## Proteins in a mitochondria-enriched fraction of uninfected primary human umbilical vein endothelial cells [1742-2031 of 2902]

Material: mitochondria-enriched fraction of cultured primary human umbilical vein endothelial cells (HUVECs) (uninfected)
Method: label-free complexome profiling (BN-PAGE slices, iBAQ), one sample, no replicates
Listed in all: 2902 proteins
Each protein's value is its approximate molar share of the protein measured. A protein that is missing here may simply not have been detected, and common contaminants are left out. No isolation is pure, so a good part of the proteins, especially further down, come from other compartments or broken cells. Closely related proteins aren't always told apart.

LAMTOR4 Ragulator complex protein LAMTOR4 — 17 ppm, annotated in: lysosome
PFAS Phosphoribosylformylglycinamidine synthase — 17 ppm, annotated in: cytoplasm
CLEC14A C-type lectin domain family 14 member A — 17 ppm, annotated in: membrane
FCGRT IgG receptor FcRn large subunit p51 — 17 ppm, annotated in: cell membrane and endosome membrane
PPP4C Serine/threonine-protein phosphatase 4 catalytic subunit — 17 ppm, annotated in: cytoplasm and nucleus
PDHX Pyruvate dehydrogenase protein X component, mitochondrial — 17 ppm, annotated in: mitochondrion
UQCC4 Ubiquinol-cytochrome c reductase complex assembly factor 4 — 17 ppm, annotated in: mitochondrion
UFM1 Ubiquitin-fold modifier 1 — 17 ppm, annotated in: nucleus and cytoplasm
COLGALT1 Procollagen galactosyltransferase 1 — 17 ppm, annotated in: endoplasmic reticulum
SFXN5 Sideroflexin-5 — 17 ppm, annotated in: mitochondrion
PUS7 Pseudouridylate synthase 7 homolog — 17 ppm, annotated in: nucleus
SLC38A2 Sodium-coupled neutral amino acid symporter 2 — 17 ppm, annotated in: cell membrane
ACOT7 Cytosolic acyl coenzyme A thioester hydrolase — 17 ppm, annotated in: cytoplasm and cytosol
SLC41A3 Solute carrier family 41 member 3 — 17 ppm, annotated in: mitochondrion
TM9SF1 Transmembrane 9 superfamily member 1 — 17 ppm, annotated in: lysosome and cytoplasmic vesicle
GPAT4 Glycerol-3-phosphate acyltransferase 4 — 17 ppm, annotated in: endoplasmic reticulum
CSDE1 Cold shock domain-containing protein E1 — 17 ppm, annotated in: cytoplasm and stress granule
ACSS1 Acetyl-coenzyme A synthetase 2-like, mitochondrial — 17 ppm, annotated in: mitochondrion
CBX1 Chromobox protein homolog 1 — 17 ppm, annotated in: nucleus
WLS Protein wntless homolog — 17 ppm, annotated in: Golgi and cytoplasmic vesicle membrane
ADPRS ADP-ribosylhydrolase ARH3 — 17 ppm, annotated in: nucleus and cytoplasm
NANS N-acetylneuraminate-9-phosphate synthase — 17 ppm
SH3BGRL Adapter SH3BGRL — 17 ppm, annotated in: cytoplasm and cytosol
CYP20A1 Cytochrome P450 20A1 — 16 ppm, annotated in: membrane
EFTUD2 116 kDa U5 small nuclear ribonucleoprotein component — 16 ppm, annotated in: nucleus
UQCC1 Ubiquinol-cytochrome c reductase complex assembly factor 1 — 16 ppm, annotated in: mitochondrion and cytoplasmic vesicle
EMC1 ER membrane protein complex subunit 1 — 16 ppm, annotated in: endoplasmic reticulum
G3BP2 Ras GTPase-activating protein-binding protein 2 — 16 ppm, annotated in: cytoplasm and stress granule
FHL1 Four and a half LIM domains protein 1 — 16 ppm, annotated in: cytoplasm and nucleus
SUPT16H FACT complex subunit SPT16 — 16 ppm, annotated in: nucleus and chromosome
RRAS2 Ras-related protein R-Ras2 — 16 ppm, annotated in: cell membrane and Golgi
SRC Proto-oncogene tyrosine-protein kinase Src — 16 ppm, annotated in: cell membrane and mitochondrion
SELENOS Selenoprotein S — 16 ppm, annotated in: endoplasmic reticulum and cytoplasm
RAD50 DNA repair protein RAD50 — 16 ppm, annotated in: nucleus and chromosome
ALDOC Fructose-bisphosphate aldolase C — 16 ppm
FEN1 Flap endonuclease 1 — 16 ppm, annotated in: nucleus and nucleolus
SELENOI Ethanolaminephosphotransferase 1 — 16 ppm, annotated in: endoplasmic reticulum
RAD23B UV excision repair protein RAD23 homolog B — 16 ppm, annotated in: nucleus and cytoplasm
MBLAC2 Acyl-coenzyme A thioesterase MBLAC2 — 16 ppm, annotated in: endoplasmic reticulum and cell membrane
CDK5RAP3 CDK5 regulatory subunit-associated protein 3 — 16 ppm, annotated in: endoplasmic reticulum and cytoplasm
ARMCX3 Armadillo repeat-containing X-linked protein 3 — 16 ppm, annotated in: mitochondrion and cytoplasm
EIF3G Eukaryotic translation initiation factor 3 subunit G — 16 ppm, annotated in: cytoplasm and nucleus
ZW10 Centromere/kinetochore protein zw10 homolog — 16 ppm, annotated in: cytoplasm and endoplasmic reticulum
GATB Glutamyl-tRNA(Gln) amidotransferase subunit B, mitochondrial — 15 ppm, annotated in: mitochondrion
COA7 Cytochrome c oxidase assembly factor 7 — 15 ppm, annotated in: mitochondrion
TMEM245 Transmembrane protein 245 — 15 ppm, annotated in: membrane
IGF2R Cation-independent mannose-6-phosphate receptor — 15 ppm, annotated in: Golgi and endosome membrane
AKR1A1 Aldo-keto reductase family 1 member A1 — 15 ppm, annotated in: cytoplasm and cytosol
FAM136A Protein FAM136A — 15 ppm
BOLA2 BolA-like protein 2 — 15 ppm, annotated in: cytoplasm and nucleus
DPY19L1 Protein C-mannosyl-transferase DPY19L1 — 15 ppm, annotated in: endoplasmic reticulum
FXR1 RNA-binding protein FXR1 — 15 ppm, annotated in: cytoplasm and cytoplasmic ribonucleoprotein granule
TRNT1 CCA tRNA nucleotidyltransferase 1, mitochondrial — 15 ppm, annotated in: mitochondrion and cytoplasm
LMF2 Lipase maturation factor 2 — 15 ppm, annotated in: endoplasmic reticulum
TGFB1 Transforming growth factor beta-1 proprotein — 15 ppm, annotated in: secreted and extracellular space
SRRT Serrate RNA effector molecule homolog — 15 ppm, annotated in: nucleus and nucleoplasm
HACL1 2-hydroxyacyl-CoA lyase 1 — 15 ppm, annotated in: peroxisome
PTPA Serine/threonine-protein phosphatase 2A activator — 15 ppm, annotated in: cytoplasm and nucleus
EIF2AK2 Interferon-induced, double-stranded RNA-activated protein kinase — 15 ppm, annotated in: cytoplasm and nucleus
TOMM6 Mitochondrial import receptor subunit TOM6 homolog — 15 ppm, annotated in: mitochondrion
PPP1CC Serine/threonine-protein phosphatase PP1-gamma catalytic subunit — 15 ppm, annotated in: cytoplasm and nucleus
PAPSS1 Bifunctional 3'-phosphoadenosine 5'-phosphosulfate synthase 1 — 15 ppm
GAA Lysosomal alpha-glucosidase — 15 ppm, annotated in: lysosome
RHEB GTP-binding protein Rheb — 15 ppm, annotated in: endomembrane system and lysosome
ADSL Adenylosuccinate lyase — 15 ppm
ABHD16A Phosphatidylserine lipase ABHD16A — 15 ppm, annotated in: membrane
PSMD5 26S proteasome non-ATPase regulatory subunit 5 — 15 ppm
FHL2 Four and a half LIM domains protein 2 — 15 ppm, annotated in: cytoplasm and nucleus
NAA50 N-alpha-acetyltransferase 50 — 15 ppm, annotated in: cytoplasm and nucleus
ISCU Iron-sulfur cluster assembly enzyme ISCU — 15 ppm, annotated in: mitochondrion and cytoplasm
NOP58 Nucleolar protein 58 — 15 ppm, annotated in: nucleus and nucleolus
TBL1XR1 F-box-like/WD repeat-containing protein TBL1XR1 — 15 ppm, annotated in: nucleus
TAX1BP3 Tax1-binding protein 3 — 15 ppm, annotated in: cytoplasm and nucleus
MAP1B Microtubule-associated protein 1B — 15 ppm, annotated in: cytoplasm and cytoskeleton
FAR1 Fatty acyl-CoA reductase 1 — 15 ppm, annotated in: peroxisome
GOLGA7 Golgin subfamily A member 7 — 15 ppm, annotated in: Golgi
PGM2 Phosphopentomutase — 15 ppm, annotated in: cytoplasm and cytosol
NUP155 Nuclear pore complex protein Nup155 — 15 ppm, annotated in: nucleus and nuclear pore complex
NCS1 Neuronal calcium sensor 1 — 14 ppm, annotated in: Golgi and postsynaptic density
TMEM9 Proton-transporting V-type ATPase complex assembly regulator TMEM9 — 14 ppm, annotated in: lysosome and late endosome membrane
HPRT1 Hypoxanthine-guanine phosphoribosyltransferase — 14 ppm, annotated in: cytoplasm
PARP1 Poly [ADP-ribose] polymerase 1 — 14 ppm, annotated in: chromosome and nucleus
CNPY4 Protein canopy homolog 4 — 14 ppm, annotated in: secreted
PSAP Prosaposin — 14 ppm, annotated in: lysosome and secreted
BPHL Serine hydrolase BPHL — 14 ppm, annotated in: mitochondrion
WARS1 Tryptophan--tRNA ligase, cytoplasmic — 14 ppm, annotated in: cytoplasm
CDC73 Parafibromin — 14 ppm, annotated in: nucleus
PPID Peptidyl-prolyl cis-trans isomerase D — 14 ppm, annotated in: cytoplasm and nucleus
PAFAH1B2 Platelet-activating factor acetylhydrolase IB subunit alpha2 — 14 ppm, annotated in: cytoplasm
GRB2 Growth factor receptor-bound protein 2 — 14 ppm, annotated in: nucleus and cytoplasm
GTF2I General transcription factor II-I — 14 ppm, annotated in: cytoplasm and nucleus
QTRT1 Queuine tRNA-ribosyltransferase catalytic subunit 1 — 14 ppm, annotated in: cytoplasm and mitochondrion
LRRC8A Volume-regulated anion channel subunit LRRC8A — 14 ppm, annotated in: cell membrane and lysosome
BPNT1 3'(2'),5'-bisphosphate nucleotidase 1 — 14 ppm
SLC9A1 Sodium/hydrogen exchanger 1 — 14 ppm, annotated in: cell membrane and basolateral cell membrane
DPAGT1 UDP-N-acetylglucosamine--dolichyl-phosphate N-acetylglucosaminephosphotransferase — 14 ppm, annotated in: endoplasmic reticulum
MYL12A/MYL12B/MYL9 Myosin regulatory light chain 12A — 14 ppm
PLPP3 Phospholipid phosphatase 3 — 14 ppm, annotated in: cell membrane and basolateral cell membrane
ODR4 Protein odr-4 homolog — 14 ppm, annotated in: membrane
GBA2 Non-lysosomal glucosylceramidase — 14 ppm, annotated in: endoplasmic reticulum and Golgi
PTDSS1 Phosphatidylserine synthase 1 — 14 ppm, annotated in: endoplasmic reticulum
LYPLAL1 Lysophospholipase-like protein 1 — 14 ppm, annotated in: cytoplasm and cytosol
TMEM192 Transmembrane protein 192 — 14 ppm, annotated in: lysosome and late endosome
TARS1 Threonine--tRNA ligase 1, cytoplasmic — 14 ppm, annotated in: cytoplasm
CSNK2A1/CSNK2A3 Casein kinase II subunit alpha — 14 ppm, annotated in: nucleus
RSU1 Ras suppressor protein 1 — 13 ppm
EIPR1 EARP and GARP complex-interacting protein 1 — 13 ppm, annotated in: Golgi
CALD1 Caldesmon — 13 ppm, annotated in: cytoplasm and cytoskeleton
MSH2 DNA mismatch repair protein Msh2 — 13 ppm, annotated in: nucleus and chromosome
SGTA Small glutamine-rich tetratricopeptide repeat-containing protein alpha — 13 ppm, annotated in: cytoplasm and nucleus
POTEE/POTEI/POTEF POTE ankyrin domain family member E — 13 ppm
SMU1 WD40 repeat-containing protein SMU1 — 13 ppm, annotated in: cytoplasm and nucleus
EIF5B Eukaryotic translation initiation factor 5B — 13 ppm, annotated in: cytoplasm
SEPTIN8 Septin-8 — 13 ppm, annotated in: cytoplasm and cytoskeleton
TAP1 Antigen peptide transporter 1 — 13 ppm, annotated in: endoplasmic reticulum
SCD Stearoyl-CoA desaturase — 13 ppm, annotated in: endoplasmic reticulum
ATP6V1C1 V-type proton ATPase subunit C 1 — 13 ppm, annotated in: cytoplasmic vesicle and secretory vesicle
CDH13 Cadherin-13 — 13 ppm, annotated in: cell membrane and cytoplasm
GOLIM4 Golgi integral membrane protein 4 — 13 ppm, annotated in: Golgi and endosome membrane
S100A8 Protein S100-A8 — 13 ppm, annotated in: secreted and cytoplasm
COX6B1 Cytochrome c oxidase subunit 6B1 — 13 ppm, annotated in: mitochondrion
MICU2 Calcium uptake protein 2, mitochondrial — 13 ppm, annotated in: mitochondrion
LRRC57 Leucine-rich repeat-containing protein 57 — 13 ppm, annotated in: membrane
SNRNP200 U5 small nuclear ribonucleoprotein 200 kDa helicase — 13 ppm, annotated in: nucleus
UBXN4 UBX domain-containing protein 4 — 13 ppm, annotated in: endoplasmic reticulum and nucleus
AP1G1 AP-1 complex subunit gamma-1 — 13 ppm, annotated in: Golgi and cytoplasmic vesicle
DMAC2L ATP synthase subunit s, mitochondrial — 13 ppm, annotated in: mitochondrion
NT5C3A Cytosolic 5'-nucleotidase 3A — 13 ppm, annotated in: cytoplasm and endoplasmic reticulum
CYB561 Transmembrane ascorbate-dependent reductase CYB561 — 13 ppm, annotated in: cytoplasmic vesicle and secretory vesicle
CASP3 Caspase-3 — 13 ppm, annotated in: cytoplasm
ATP8B1 Phospholipid-transporting ATPase IC — 13 ppm, annotated in: cell membrane and apical cell membrane
LAMTOR1 Ragulator complex protein LAMTOR1 — 13 ppm, annotated in: lysosome and late endosome membrane
THUMPD1 THUMP domain-containing protein 1 — 13 ppm
RAB4A Ras-related protein Rab-4A — 13 ppm, annotated in: membrane and cytoplasm
XPO1 Exportin-1 — 13 ppm, annotated in: cytoplasm and nucleus
PDCL3 Phosducin-like protein 3 — 13 ppm, annotated in: cytoplasm and perinuclear region
CTPS1 CTP synthase 1 — 13 ppm, annotated in: cytoplasm and cytosol
LZTFL1 Leucine zipper transcription factor-like protein 1 — 13 ppm, annotated in: cytoplasm
DAZAP1 DAZ-associated protein 1 — 13 ppm, annotated in: cytoplasm and nucleus
TOMM34 Mitochondrial import receptor subunit TOM34 — 12 ppm, annotated in: cytoplasm and mitochondrion
NFS1 Cysteine desulfurase — 12 ppm, annotated in: mitochondrion and cytoplasm
NPC1 NPC intracellular cholesterol transporter 1 — 12 ppm, annotated in: late endosome membrane and lysosome
P2RX4 P2X purinoceptor 4 — 12 ppm, annotated in: cell membrane and lysosome
NOP2 28S rRNA (cytosine(4447)-C(5))-methyltransferase — 12 ppm, annotated in: nucleus and nucleolus
ARPC1A Actin-related protein 2/3 complex subunit 1A — 12 ppm, annotated in: cytoplasm and cytoskeleton
COX11 Cytochrome c oxidase assembly protein COX11, mitochondrial — 12 ppm, annotated in: mitochondrion
PDLIM4 PDZ and LIM domain protein 4 — 12 ppm, annotated in: cytoplasm and cytoskeleton
CRACD Capping protein-inhibiting regulator of actin dynamics — 12 ppm, annotated in: cytoplasm and cytosol
UFD1 Ubiquitin recognition factor in ER-associated degradation protein 1 — 12 ppm, annotated in: nucleus and cytoplasm
SCAMP1 Secretory carrier-associated membrane protein 1 — 12 ppm, annotated in: Golgi and recycling endosome membrane
MRPL30 Large ribosomal subunit protein uL30m — 12 ppm, annotated in: mitochondrion
TUBA1A/TUBA3D/TUBA3C/… Tubulin alpha-1A chain — 12 ppm, annotated in: cytoplasm and cytoskeleton
DNAJC10 DnaJ homolog subfamily C member 10 — 12 ppm, annotated in: endoplasmic reticulum
STING1 Stimulator of interferon genes protein — 12 ppm, annotated in: endoplasmic reticulum and cytoplasm
DNM2 Dynamin-2 — 12 ppm, annotated in: cytoplasm and cytoskeleton
LSG1 Large subunit GTPase 1 homolog — 12 ppm, annotated in: cytoplasm and endoplasmic reticulum
BPNT2 Golgi-resident adenosine 3',5'-bisphosphate 3'-phosphatase — 12 ppm, annotated in: Golgi
SLC43A3 Equilibrative nucleobase transporter 1 — 12 ppm, annotated in: basolateral cell membrane
PDLIM5 PDZ and LIM domain protein 5 — 12 ppm, annotated in: postsynaptic density and presynapse
PSAT1 Phosphoserine aminotransferase — 12 ppm
FKBP14 Peptidyl-prolyl cis-trans isomerase FKBP14 — 12 ppm, annotated in: endoplasmic reticulum
TMEM214 Transmembrane protein 214 — 12 ppm, annotated in: endoplasmic reticulum
DPP7 Dipeptidyl peptidase 2 — 12 ppm, annotated in: lysosome and cytoplasmic vesicle
SRP72 Signal recognition particle subunit SRP72 — 12 ppm, annotated in: cytoplasm and endoplasmic reticulum
HLA-E HLA class I histocompatibility antigen, alpha chain E — 12 ppm, annotated in: cell membrane and Golgi
MTAP S-methyl-5'-thioadenosine phosphorylase — 12 ppm, annotated in: cytoplasm and nucleus
DERL2/DERL3 Derlin-2 — 12 ppm, annotated in: endoplasmic reticulum
IGF2BP1 Insulin-like growth factor 2 mRNA-binding protein 1 — 12 ppm, annotated in: nucleus and cytoplasm
RAB24 Ras-related protein Rab-24 — 11 ppm, annotated in: cytoplasm and cytosol
SERINC1 Serine incorporator 1 — 11 ppm, annotated in: endoplasmic reticulum
BCAT1 Branched-chain-amino-acid aminotransferase, cytosolic — 11 ppm, annotated in: cytoplasm
SOAT1 Sterol O-acyltransferase 1 — 11 ppm, annotated in: endoplasmic reticulum
OXSM 3-oxoacyl-[acyl-carrier-protein] synthase, mitochondrial — 11 ppm, annotated in: mitochondrion
NXF1 Nuclear RNA export factor 1 — 11 ppm, annotated in: nucleus and nucleoplasm
BCKDHB 2-oxoisovalerate dehydrogenase subunit beta, mitochondrial — 11 ppm, annotated in: mitochondrion
PAPSS2 Bifunctional 3'-phosphoadenosine 5'-phosphosulfate synthase 2 — 11 ppm
EXOSC4 Exosome complex component RRP41 — 11 ppm, annotated in: cytoplasm and nucleus
C11orf98 Uncharacterized protein C11orf98 — 11 ppm
POLR1C DNA-directed RNA polymerases I and III subunit RPAC1 — 11 ppm, annotated in: nucleus and nucleolus
SPRYD7 SPRY domain-containing protein 7 — 11 ppm
LRRC8C Volume-regulated anion channel subunit LRRC8C — 11 ppm, annotated in: cell membrane and endoplasmic reticulum
ISOC1 Isochorismatase domain-containing protein 1 — 11 ppm
DDX6 Probable ATP-dependent RNA helicase DDX6 — 11 ppm, annotated in: cytoplasm and p-body
CRELD1 Protein disulfide isomerase CRELD1 — 11 ppm, annotated in: membrane
TUBB4A Tubulin beta-4A chain — 11 ppm, annotated in: cytoplasm and cytoskeleton
PRPF8 Pre-mRNA-processing-splicing factor 8 — 11 ppm, annotated in: nucleus
PTGR3 Prostaglandin reductase 3 — 11 ppm, annotated in: peroxisome
HEXA Beta-hexosaminidase subunit alpha — 11 ppm, annotated in: lysosome
PPP4R3A Serine/threonine-protein phosphatase 4 regulatory subunit 3A — 11 ppm, annotated in: cytoplasm and cytoskeleton
EIF2A Eukaryotic translation initiation factor 2A — 11 ppm
ATAD1 Outer mitochondrial transmembrane helix translocase — 11 ppm, annotated in: mitochondrion and peroxisome
MAPK3 Mitogen-activated protein kinase 3 — 11 ppm, annotated in: cytoplasm and nucleus
HARS1 Histidine--tRNA ligase, cytoplasmic — 11 ppm, annotated in: cytoplasm
MGLL Monoglyceride lipase — 11 ppm, annotated in: cytoplasm and cytosol
EPB41L3 Band 4.1-like protein 3 — 11 ppm, annotated in: cytoplasm and cytoskeleton
MRPS5 Small ribosomal subunit protein uS5m — 11 ppm, annotated in: mitochondrion
TFG Protein TFG — 11 ppm
PEX16 Peroxisomal membrane protein PEX16 — 11 ppm, annotated in: peroxisome
TMTC3 Protein O-mannosyl-transferase TMTC3 — 11 ppm, annotated in: membrane and endoplasmic reticulum
DIAPH1 Protein diaphanous homolog 1 — 11 ppm, annotated in: cell membrane and cell projection
UBQLN1 Ubiquilin-1 — 11 ppm, annotated in: cytoplasm and nucleus
ENDOD1 Endonuclease domain-containing 1 protein — 11 ppm, annotated in: secreted
CD46 Membrane cofactor protein — 10 ppm, annotated in: cytoplasmic vesicle and secretory vesicle
CARS2 Probable cysteine--tRNA ligase, mitochondrial — 10 ppm, annotated in: mitochondrion
HGSNAT Heparan-alpha-glucosaminide N-acetyltransferase — 10 ppm, annotated in: lysosome
VPS26B Vacuolar protein sorting-associated protein 26B — 10 ppm, annotated in: cytoplasm and membrane
BCKDHA 2-oxoisovalerate dehydrogenase subunit alpha, mitochondrial — 10 ppm, annotated in: mitochondrion
NARS1 Asparagine--tRNA ligase, cytoplasmic — 10 ppm, annotated in: cytoplasm
MRM3 rRNA methyltransferase 3, mitochondrial — 10 ppm, annotated in: mitochondrion
PTPMT1 Phosphatidylglycerophosphatase and protein-tyrosine phosphatase 1 — 10 ppm, annotated in: mitochondrion
ZDHHC13 Palmitoyltransferase ZDHHC13 — 10 ppm, annotated in: Golgi and cytoplasmic vesicle membrane
SLC12A2 Solute carrier family 12 member 2 — 10 ppm, annotated in: basolateral cell membrane
BAK1 Bcl-2 homologous antagonist/killer — 10 ppm, annotated in: mitochondrion
SLC30A1 Proton-coupled zinc antiporter SLC30A1 — 10 ppm, annotated in: cell membrane and basolateral cell membrane
ARPC5L Actin-related protein 2/3 complex subunit 5-like protein — 10 ppm, annotated in: cytoplasm and cytoskeleton
EMC7 Endoplasmic reticulum membrane protein complex subunit 7 — 10 ppm, annotated in: endoplasmic reticulum
HIP1R Huntingtin-interacting protein 1-related protein — 10 ppm, annotated in: cytoplasm and perinuclear region
SUPV3L1 ATP-dependent RNA helicase SUPV3L1, mitochondrial — 10 ppm, annotated in: nucleus and mitochondrion
MAIP1 m-AAA protease-interacting protein 1, mitochondrial — 10 ppm, annotated in: mitochondrion
PLGRKT Plasminogen receptor (KT) — 10 ppm, annotated in: cell membrane
ZC3H15 Zinc finger CCCH domain-containing protein 15 — 10 ppm, annotated in: cytoplasm and nucleus
SORD Sorbitol dehydrogenase — 10 ppm, annotated in: mitochondrion and cell projection
CNBP CCHC-type zinc finger nucleic acid binding protein — 10 ppm, annotated in: nucleus and cytoplasm
BPIFA1 BPI fold-containing family A member 1 — 9.9 ppm, annotated in: secreted
TUBB2B/TUBB2A Tubulin beta-2B chain — 9.9 ppm, annotated in: cytoplasm and cytoskeleton
GPR108 Protein GPR108 — 9.9 ppm, annotated in: Golgi
LDLR Low-density lipoprotein receptor — 9.8 ppm, annotated in: cell membrane and membrane
PLPBP Pyridoxal phosphate homeostasis protein — 9.8 ppm
ACTL6A Actin-like protein 6A — 9.8 ppm, annotated in: nucleus
SLC35F2 Solute carrier family 35 member F2 — 9.8 ppm, annotated in: membrane
POFUT2 GDP-fucose protein O-fucosyltransferase 2 — 9.7 ppm, annotated in: endoplasmic reticulum and Golgi
ISCA1 Iron-sulfur cluster assembly 1 homolog, mitochondrial — 9.7 ppm, annotated in: mitochondrion
TRMT61B tRNA (adenine(58)-N(1))-methyltransferase, mitochondrial — 9.7 ppm, annotated in: mitochondrion
DTD1 D-aminoacyl-tRNA deacylase 1 — 9.7 ppm, annotated in: nucleus and cytoplasm
MIA3 Transport and Golgi organization protein 1 homolog — 9.6 ppm, annotated in: endoplasmic reticulum
DNAJA2 DnaJ homolog subfamily A member 2 — 9.5 ppm, annotated in: membrane
CARS1 Cysteine--tRNA ligase, cytoplasmic — 9.5 ppm, annotated in: cytoplasm
GUSB Beta-glucuronidase — 9.5 ppm, annotated in: lysosome
SLC5A6 Sodium-dependent multivitamin transporter — 9.5 ppm, annotated in: cell membrane and apical cell membrane
STIM1 Stromal interaction molecule 1 — 9.5 ppm, annotated in: cell membrane and endoplasmic reticulum
EIF2B1 Translation initiation factor eIF2B subunit alpha — 9.5 ppm, annotated in: cytoplasm and cytosol
GOT1 Aspartate aminotransferase, cytoplasmic — 9.5 ppm, annotated in: cytoplasm
SETD7 Histone-lysine N-methyltransferase SETD7 — 9.5 ppm, annotated in: nucleus and chromosome
KPNA3 Importin subunit alpha-4 — 9.5 ppm, annotated in: cytoplasm and nucleus
CNP 2',3'-cyclic-nucleotide 3'-phosphodiesterase — 9.4 ppm, annotated in: membrane and melanosome
RAB22A Ras-related protein Rab-22A — 9.4 ppm, annotated in: endosome membrane and cell membrane
DDB2 DNA damage-binding protein 2 — 9.4 ppm, annotated in: nucleus and chromosome
PTK7 Inactive tyrosine-protein kinase 7 — 9.4 ppm, annotated in: membrane and cell junction
SRSF11 Serine/arginine-rich splicing factor 11 — 9.4 ppm, annotated in: nucleus
PRORP Mitochondrial ribonuclease P catalytic subunit — 9.4 ppm, annotated in: mitochondrion
DIS3 Exosome complex exonuclease RRP44 — 9.4 ppm, annotated in: cytoplasm and nucleus
TIMM8B Mitochondrial import inner membrane translocase subunit Tim8 B — 9.3 ppm, annotated in: mitochondrion
APLP2 Amyloid beta precursor like protein 2 — 9.3 ppm, annotated in: cell membrane and nucleus
IPO9 Importin-9 — 9.3 ppm, annotated in: cytoplasm and nucleus
PSEN1 Presenilin-1 — 9.3 ppm, annotated in: endoplasmic reticulum and Golgi
TP53I3 Quinone oxidoreductase PIG3 — 9.2 ppm
PDF Peptide deformylase, mitochondrial — 9.2 ppm, annotated in: mitochondrion
ISYNA1 Inositol-3-phosphate synthase 1 — 9.2 ppm, annotated in: cytoplasm
TFPI Tissue factor pathway inhibitor — 9.2 ppm, annotated in: secreted and microsome membrane
TMEM163 Transmembrane protein 163 — 9.2 ppm, annotated in: cytoplasmic vesicle and secretory vesicle
CHCHD4 Mitochondrial intermembrane space import and assembly protein 40 — 9.1 ppm, annotated in: mitochondrion
POLR2G DNA-directed RNA polymerase II subunit RPB7 — 9.1 ppm, annotated in: nucleus
PAK2 Serine/threonine-protein kinase PAK 2 — 9.1 ppm, annotated in: cytoplasm and nucleus
NID1 Nidogen-1 — 9.1 ppm, annotated in: secreted and extracellular space
MTPN Myotrophin — 9 ppm, annotated in: cytoplasm and nucleus
VBP1 Prefoldin subunit 3 — 9 ppm, annotated in: cytoplasm and nucleus
NOLC1 Nucleolar and coiled-body phosphoprotein 1 — 9 ppm, annotated in: nucleus and nucleolus
CPNE2 Copine-2 — 9 ppm, annotated in: cytoplasm and nucleus
PSMD10 26S proteasome non-ATPase regulatory subunit 10 — 8.9 ppm, annotated in: cytoplasm and nucleus
KDELR3 ER lumen protein-retaining receptor 3 — 8.9 ppm, annotated in: endoplasmic reticulum and Golgi
TJP1 Tight junction protein 1 — 8.9 ppm, annotated in: cell membrane and cell junction
PRKACB cAMP-dependent protein kinase catalytic subunit beta — 8.9 ppm, annotated in: cytoplasm and cell membrane
STAT3 Signal transducer and activator of transcription 3 — 8.8 ppm
PDXK Pyridoxal kinase — 8.8 ppm, annotated in: cytoplasm and cytosol
NCBP1 Nuclear cap-binding protein subunit 1 — 8.8 ppm, annotated in: nucleus and cytoplasm
CYRIA CYFIP-related Rac1 interactor A — 8.8 ppm, annotated in: membrane
TXN2 Thioredoxin, mitochondrial — 8.8 ppm, annotated in: mitochondrion
VAMP7 Vesicle-associated membrane protein 7 — 8.8 ppm, annotated in: cytoplasmic vesicle and secretory vesicle membrane
UBE2M NEDD8-conjugating enzyme Ubc12 — 8.8 ppm
MAP4 Microtubule-associated protein 4 — 8.8 ppm, annotated in: cytoplasm and cytoskeleton
PEX14 Peroxisomal membrane protein PEX14 — 8.7 ppm, annotated in: peroxisome
ZYX Zyxin — 8.7 ppm, annotated in: cytoplasm and cytoskeleton
DNM1L Dynamin-1-like protein — 8.6 ppm, annotated in: cytoplasm and cytosol
TRIM23 E3 ubiquitin-protein ligase TRIM23 — 8.6 ppm, annotated in: cytoplasm and endomembrane system
EXOSC6 Exosome complex component MTR3 — 8.6 ppm, annotated in: cytoplasm and nucleus
CARM1 Histone-arginine methyltransferase CARM1 — 8.6 ppm, annotated in: nucleus and cytoplasm
EIF4G2 Eukaryotic translation initiation factor 4 gamma 2 — 8.6 ppm
STAU1 Double-stranded RNA-binding protein Staufen homolog 1 — 8.6 ppm, annotated in: cytoplasm and rough endoplasmic reticulum
SARS1 Serine--tRNA ligase, cytoplasmic — 8.6 ppm, annotated in: cytoplasm and nucleus
UMPS Uridine 5'-monophosphate synthase — 8.5 ppm